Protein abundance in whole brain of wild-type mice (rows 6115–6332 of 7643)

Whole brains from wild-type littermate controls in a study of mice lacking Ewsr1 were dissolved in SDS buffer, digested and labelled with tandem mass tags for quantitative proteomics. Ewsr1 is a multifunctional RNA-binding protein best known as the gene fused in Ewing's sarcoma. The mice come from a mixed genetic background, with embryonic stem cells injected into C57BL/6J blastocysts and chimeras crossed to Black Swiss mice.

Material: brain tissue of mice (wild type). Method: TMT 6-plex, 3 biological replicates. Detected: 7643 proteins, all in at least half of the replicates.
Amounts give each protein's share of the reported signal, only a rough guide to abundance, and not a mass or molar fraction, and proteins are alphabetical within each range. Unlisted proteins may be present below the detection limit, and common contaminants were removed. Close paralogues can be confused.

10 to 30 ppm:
- Protein 2410002F23Rik (2410002F23Rik)
- Aladin (Aaas)
- L-aminoadipate-semialdehyde dehydrogenase-phosphopantetheinyl transferase (Aasdhppt)
- Alpha/beta hydrolase domain-containing protein 17C (Abhd17c)
- Dol-P-Glc:Glc(2)Man(9)GlcNAc(2)-PP-Dol alpha-1,2-glucosyltransferase (Alg10b)
- Amyloid protein-binding protein 2 (Appbp2)
- Aquaporin-1 (Aqp1)
- Rho GTPase-activating protein 22 (Arhgap22)
- AT-rich interactive domain-containing protein 4A (Arid4a)
- Arylsulfatase G (Arsg)
- Ankyrin repeat and SOCS box-containing protein 6 (Asb6)
- Ataxin 3 (Atxn3)
- Beta-2-microglobulin (B2m)
- Ubiquitin carboxyl-terminal hydrolase BAP1 (Bap1)
- Putative uncharacterized protein (Bcl10)
- Biogenesis of lysosome-related organelles complex 1 subunit 4 (Bloc1s4)
- BLOC-1-related complex subunit 7 (Borcs7)
- Bromodomain-containing protein 1 (Brd1)
- TBP-associated factor 170 (Btaf1)
- Calpain-15 (Capn15)
- Capping protein, Arp2/3 and myosin-I linker protein 3 (Carmil3)
- Coiled-coil and C2 domain-containing protein 2A (Cc2d2a)
- Cadherin-12 (Cdh12)
- Cholinergic receptor, muscarinic 4 (Chrm4)
- CAP-Gly domain-containing linker protein 4 (Clip4)
- Protein CMSS1 (Cmss1)
- CCR4-NOT transcription complex subunit 6-like (Cnot6l)
- Citrate synthase (Csl)
- Cytoplasmic tRNA 2-thiolation protein 2 (Ctu2)
- DALR anticodon-binding domain-containing protein 3 (Dalrd3)
- ATP-dependent RNA helicase DDX25 (Ddx25)
- DNA fragmentation factor subunit alpha (Dffa)
- Diacylglycerol O-acyltransferase 1 (Dgat1)
- Dixin (Dixdc1)
- Diphthine--ammonia ligase (Dph6)
- Band 4.1-like protein 5 (Epb41l5)
- Protein FAM135B (Fam135b)
- Protein FAM196A (Fam196a)
- Fibroblast growth factor receptor 3 (Fgfr3)
- Fucosyltransferase 11 (Fut11)
- Glycerate kinase (Glyctk)
- Glucose-6-phosphate isomerase (Gpi1)
- Growth factor receptor bound protein 14 (Grb14)
- Genetic suppressor element 1 (Gse1)
- Glutathione S-transferase Mu 4 (Gstm4)
- General transcription factor 3C polypeptide 2 (Gtf3c2)
- Hematopoietic lineage cell-specific protein (Hcls1)
- Heparan-alpha-glucosaminide N-acetyltransferase (Hgsnat)
- Histidine-rich glycoprotein (Hrg)
- Hydroxylysine kinase (Hykk)
- Putative uncharacterized protein (Ifit1)
- Inositol-tetrakisphosphate 1-kinase (Itpk1)
- ATP-sensitive inward rectifier potassium channel 12 (Kcnj12)
- BTB/POZ domain-containing protein KCTD21 (Kctd21)
- Plasma kallikrein (Klkb1)
- RNA polymerase-associated protein LEO1 (Leo1)
- Leucine-rich repeat and fibronectin type-III domain-containing protein 3 (Lrfn3)
- Melanoma-associated antigen E1 (Magee1)
- Lysosomal alpha-mannosidase (Man2b1)
- Putative uncharacterized protein (Mapkapk2)
- Chromatin modification-related protein MEAF6 (Meaf6)
- Mediator of RNA polymerase II transcription subunit 28 (Med28)
- Mediator of RNA polymerase II transcription subunit 6 (Med6)
- Large ribosomal subunit protein uL23m (Mrpl23)
- MKIAA0799 protein (Myo10)
- N-acetyltransferase ARD1 homolog (S. cerevisiae), isoform CRA_e (Naa10)
- Serine/threonine-protein kinase NLK (Nlk)
- Nucleolar protein 11 (Nol11)
- Nuclear receptor-binding factor 2 (Nrbf2)
- Cytosolic Fe-S cluster assembly factor NUBP1 (Nubp1)
- Nucleoporin NUP35 (Nup35)
- Oxysterol-binding protein (Osbpl11)
- Oxysterol-binding protein (Osbpl3)
- Partitioning defective 6 homolog beta (Pard6b)
- Protein RRP5 homolog (Pdcd11)
- Putative uncharacterized protein (Pde8a)
- Peptide deformylase, mitochondrial (Pdf)
- Tyrosine-protein kinase receptor (Pdgfrb)
- E3 ubiquitin-protein ligase PDZRN3 (Pdzrn3)
- PI-PLC X domain-containing protein 2 (Plcxd2)
- Plasmolipin (Pllp)
- Multifunctional procollagen lysine hydroxylase and glycosyltransferase LH3 (Plod3)
- Serine/threonine-protein phosphatase 2A 65 kDa regulatory subunit A beta isoform (Ppp2r1b)
- Protein arginine N-methyltransferase 2 (Prmt2)
- Pentatricopeptide repeat-containing protein 2, mitochondrial (Ptcd2)
- Calcineurin inhibitory protein ZAKI-4 beta (Rcan2)
- CapZ-interacting protein (Rcsd1)
- Rhomboid domain-containing protein 2 (Rhbdd2)
- Replication protein A 32 kDa subunit (Rpa2)
- Ribonuclease P protein subunit p38 (Rpp38)
- Ubiquitin-ribosomal protein eS31 fusion protein (Rps27a)
- RNA pseudouridylate synthase domain-containing protein 1 (Rpusd1)
- DNA-binding protein SATB (Satb2)
- Sentrin-specific protease 3 (Senp3)
- Serine (Or cysteine) peptidase inhibitor, clade A, member 3N, isoform CRA_a (Serpina3n)
- Putative uncharacterized protein (Serpinb8)
- Vesicle transport protein SFT2B (Sft2d2)
- Epsilon-sarcoglycan (Sgce)
- Protein shisa-8 (Shisa8)
- Sedoheptulokinase (Shpk)
- Protein Srcap (Srcap)
- Polyprenal reductase (Srd5a3)
- SUZ RNA-binding domain-containing (Szrd1)
- TRAF family member-associated NF-kappa-B activator (Tank)
- TBC1 domain family member 1 (Tbc1d1)
- Transducin beta-like protein 3 (Tbl3)
- T-cell, immune regulator 1, ATPase, H+ transporting, lysosomal V0 protein A3 (Tcirg1)
- Transmembrane protein 127 (Tmem127)
- Transmembrane protein 130 (Tmem130)
- Protein Tmem178b (Tmem178b)
- Transmembrane protein 41B (Tmem41b)
- E3 ubiquitin-protein ligase TRIM65 (Trim65)
- U5 small nuclear ribonucleoprotein TSSC4 (Tssc4)
- Gamma-tubulin complex component 5 (Tubgcp5)
- Putative uncharacterized protein (Unc5b)
- Ubiquitin carboxyl-terminal hydrolase 48 (Usp48)
- von Willebrand factor A domain containing 5B1 (Vwa5b1)
- Protein wntless homolog (Wls)
- Mitochondrial inner membrane protease ATP23 homolog (Xrcc6bp1)
- Ovum mutant candidate protein 1 (Zfp830)
- Protrudin (Zfyve27)
- Zinc finger protein 672 (Znf672)
- Protein ZNRD2 (Znrd2)

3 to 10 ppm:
- Actin-related protein 5 (Actr5)
- Activin receptor type-1B (Acvr1b)
- Ankyrin repeat domain-containing protein 46 (Ankrd46)
- AP-5 complex subunit zeta-1 (Ap5z1)
- Arl4c protein (Arl4c)
- Biogenesis of lysosome-related organelles complex 1 subunit 6 (Bloc1s6)
- MCG9550, isoform CRA_a (Bmi1)
- BMP-2-inducible protein kinase (Bmp2k)
- CCR4 carbon catabolite repression 4-like (S. cerevisiae) (Ccrn4l)
- Putative uncharacterized protein (Cd34)
- Cyclin-dependent kinase 7 (Cdk7)
- Protein Ces1b (Ces1b)
- Cilia- and flagella-associated protein 298 (Cfap298)
- Claudin-10 (Cldn10)
- DCN1-like protein (Dcun1d4)
- DEAD (Asp-Glu-Ala-Asp) box polypeptide 56 (Ddx56)
- Desumoylating isopeptidase 1 (Desi1)
- Microprocessor complex subunit DGCR8 (Dgcr8)
- Dedicator of cytokinesis protein 2 (Dock2)
- Protein DPCD (Dpcd)
- 2-(3-amino-3-carboxypropyl)histidine synthase subunit 1 (Dph1)
- Eukaryotic translation initiation factor 2D (Eif2d)
- Ephrin type-A receptor 6 (Epha6)
- ERO1-like beta (S. cerevisiae) (Ero1lb)
- Protein FAM13A (Fam13a)
- F-BAR and double SH3 domains protein 1 (Fchsd1)
- FH1/FH2 domain-containing protein 3 (Fhod3)
- Folliculin (Flcn)
- Vascular endothelial growth factor receptor 1 (Flt1)
- Protein FMC1 homolog (Fmc1)
- Forkhead box protein O3 (Foxo3)
- Plasma alpha-L-fucosidase (Fuca2)
- Guanylate-binding protein 5 (Gbp5)
- Grancalcin (Gca)
- Gem-associated protein 8 (Gemin8)
- G protein-coupled receptor, family C, group 5, member C (Gprc5c)
- Glutathione peroxidase 7 (Gpx7)
- Growth factor receptor-bound protein 10 (Grb10)
- Putative GTP-binding protein 6 (Gtpbp6)
- Integrator complex subunit 8 (Ints8)
- Interleukin-1 receptor-associated kinase 1 (Irak1)
- Potassium voltage-gated channel subfamily B member 2 (Kcnb2)
- KH homology domain-containing protein 4 (Khdc4)
- Uncharacterized protein KIAA2013 (Kiaa2013)
- Leukocyte receptor cluster member 1 homolog (Leng1)
- Leucine rich repeat containing 4 (Lrrc4)
- U7 snRNA-associated Sm-like protein LSm11 (Lsm11)
- Lanosterol synthase (Lss)
- Mini-chromosome maintenance complex-binding protein (Mcmbp)
- Protein-L-histidine N-pros-methyltransferase (Mettl9)
- MORN repeat-containing protein 4 (Morn4)
- Large ribosomal subunit protein mL54 (Mrpl54)
- Putative uncharacterized protein (Mrps18b)
- Methylsterol monooxygenase 1 (Msmo1)
- N-acetyltransferase 5 (ARD1 homolog, S. cerevisiae), isoform CRA_a (Naa20)
- Nucleus accumbens-associated protein 1 (Nacc1)
- Nuclear distribution protein nudE homolog 1 (Nde1)
- Nitric oxide synthase-interacting protein (Nosip)
- Protein Npcd (Npcd)
- Nuclear exosome regulator NRDE2 (Nrde2)
- tRNA (cytosine(72)-C(5))-methyltransferase NSUN6 (Nsun6)
- Netrin-G2 (Ntng2)
- Nucleoredoxin (Nxn)
- Ubiquitin thioesterase OTUB2 (Otub2)
- Non-canonical poly(A) RNA polymerase PAPD5 (Papd5)
- Poly(rC)-binding protein 4 (Pcbp4)
- Protein-L-isoaspartate O-methyltransferase domain-containing protein 2 (Pcmtd2)
- Peroxisome biogenesis factor 10 (Pex10)
- 1-phosphatidylinositol 4,5-bisphosphate phosphodiesterase delta-4 (Plcd4)
- DNA-directed RNA polymerase (Polrmt)
- Proline-rich protein 12 (Prr12)
- Proteasome activator complex subunit 4 (Psme4)
- Ptp4a3 protein (Ptp4a3)
- Ashwin (Q922M7)
- Ras-related protein Rab-40C (Rab40c)
- Receptor expression-enhancing protein 3 (Reep3)
- GTP-binding protein Rit1 (Rit1)
- E3 ubiquitin-protein ligase RNF13 (Rnf13)
- E3 ubiquitin-protein ligase RNF170 (Rnf170)
- Serine/threonine-protein kinase SBK1 (Sbk1)
- SID1 transmembrane family member 2 (Sidt2)
- Long-chain fatty acid transport protein 3 (Slc27a3)
- Probable RNA polymerase II nuclear localization protein SLC7A6OS (Slc7a6os)
- Structural maintenance of chromosomes protein 6 (Smc6)
- Nonsense-mediated mRNA decay factor SMG5 (Smg5)
- Signal peptide peptidase-like 2B (Sppl2b)
- Serine palmitoyltransferase 1 (Sptlc1)
- Sterol regulatory element-binding protein 2 (Srebf2)
- E3 ubiquitin-protein ligase synoviolin (Syvn1)
- Transmembrane protein 209 (Tmem209)
- Tumor necrosis factor receptor superfamily member 21 (Tnfrsf21)
- UBX domain-containing protein 8 (Ubxn8)
- Putative uncharacterized protein (Vav1)
- Zinc finger protein 143 (Znf143)
- E3 ubiquitin-protein ligase ZNF598 (Znf598)